## Bos taurus BRN (Brain ribonuclease)

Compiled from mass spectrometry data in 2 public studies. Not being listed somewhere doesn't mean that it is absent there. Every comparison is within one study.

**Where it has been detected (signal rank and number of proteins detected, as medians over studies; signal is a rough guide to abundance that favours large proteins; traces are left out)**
vitreous humor — no. 150 of 1200 (1 study)

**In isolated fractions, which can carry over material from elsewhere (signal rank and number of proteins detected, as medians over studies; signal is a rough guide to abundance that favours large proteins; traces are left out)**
articular cartilage, culture medium — no. 43 of 470 (1 study)

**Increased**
culture medium of knee articular cartilage explants from 1-2-week-old calves | dexamethasone vs none, both with cytokines | 1.6x (n=3)

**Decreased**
culture medium of knee articular cartilage explants from 1-2-week-old calves | TNFα/IL-6/sIL-6R cytokines vs untreated | 2.1x (n=3)